# zig-6 (Zwei Ig domain protein zig-6), Caenorhabditis elegans

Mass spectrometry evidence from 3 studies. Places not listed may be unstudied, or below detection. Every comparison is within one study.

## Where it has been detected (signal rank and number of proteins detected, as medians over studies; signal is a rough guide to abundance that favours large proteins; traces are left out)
young adult | #3100 of 4900 (1 study)
L4 larva | #3900 of 6000 (1 study)

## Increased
adult day 12 vs adult day 2, both control RNAi, in whole adult Caenorhabditis elegans worms fed E. coli HT115: quantified only in control day 12 (n=5)